**Macaca mulatta HNRNPA1 – Heterogeneous nuclear ribonucleoprotein A1 isoform b [F7HT55]**

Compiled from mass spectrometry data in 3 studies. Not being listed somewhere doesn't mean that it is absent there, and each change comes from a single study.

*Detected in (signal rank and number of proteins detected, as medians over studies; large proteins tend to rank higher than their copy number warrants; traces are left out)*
thymus; no. 130 of 6800 (1 study)
spleen; no. 150 of 6400 (1 study)
cecum; no. 170 of 6500 (1 study)
pituitary gland; no. 200 of 7200 (1 study)
adrenal gland; no. 240 of 7100 (1 study)
ovary; no. 230 of 4400 (1 study)
fallopian tube; no. 290 of 6400 (1 study)
duodenum; no. 280 of 5900 (1 study)
stomach; no. 300 of 6600 (1 study)
ileocecum; no. 380 of 5300 (1 study)
thyroid gland; no. 380 of 5000 (1 study)
uterus; no. 400 of 4800 (1 study)
primary visual cortex; no. 210 of 1200 (1 study)
aortic arch; no. 500 of 4800 (1 study)
supramarginal gyrus; no. 600 of 6200 (1 study)
frontal pole; no. 640 of 6000 (1 study)
kidney; no. 730 of 5900 (1 study)
entorhinal cortex; no. 360 of 1300 (1 study)
superior temporal gyrus; no. 780 of 6000 (1 study)
lung; no. 880 of 6200 (1 study)
hippocampus; no. 860 of 5800 (1 study)
pancreas; no. 870 of 5300 (1 study)
hypothalamus; no. 960 of 6100 (1 study)
facial skin; no. 720 of 3400 (1 study)
dorsolateral prefrontal cortex; no. 420 of 1100 (1 study)
carotid artery; no. 960 of 4500 (1 study)
liver; no. 1100 of 4900 (1 study)
femoral artery; no. 980 of 3500 (1 study)
skeletal muscle; no. 770 of 2000 (1 study)
femoral vein; no. 1100 of 3300 (1 study)
heart; no. 1800 of 3300 (1 study)

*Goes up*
gestation day 110 vs day 85, in albumin-depleted amniotic fluid from pregnant rhesus macaques: 1.9× (n=7)
gestation day 135 vs day 85, in albumin-depleted amniotic fluid from pregnant rhesus macaques: 1.4× (n=7)

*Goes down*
gestation day 135 vs day 110, in albumin-depleted amniotic fluid from pregnant rhesus macaques: 1.4× (n=7)